## Lower dentate gyrus proteome of mice 7 days after traumatic brain injury compared with sham

Mice received a controlled cortical impact to the cortex, a model of traumatic brain injury, or a sham operation. Seven days later the lower part of the dentate gyrus was laser-microdissected and profiled. This region lies deep in the hippocampus, away from the direct mechanical impact, and day 7 corresponds to the subacute phase, when glial activation and repair processes develop.

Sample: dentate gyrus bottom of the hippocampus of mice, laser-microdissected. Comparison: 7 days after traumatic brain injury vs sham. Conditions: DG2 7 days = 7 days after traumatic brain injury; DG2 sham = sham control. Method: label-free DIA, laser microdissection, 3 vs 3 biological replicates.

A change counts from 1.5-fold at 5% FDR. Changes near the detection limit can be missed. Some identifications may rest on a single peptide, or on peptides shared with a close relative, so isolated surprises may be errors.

Of 2983 proteins compared, 6 were higher and none lower in “DG2 7 days” than in “DG2 sham”.

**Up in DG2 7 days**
- Golgi-associated plant pathogenesis-related protein 1 (Glipr2) [Q9CYL5]	24×
- Galectin-1 (Lgals1) [P16045]	9.3×
- Vimentin (Vim) [P20152]	9.3×
- Dehydrogenase/reductase SDR family member 1 (Dhrs1) [Q99L04]	7.6×
- Moesin (Msn) [P26041]	5×
- Clusterin (Clu) [Q06890]	4.8×

The proteins that rise include vimentin, galectin-1, moesin and clusterin, a set typical of reactive astrocytes and activated microglia. This points to gliosis reaching the deep dentate gyrus by the subacute stage.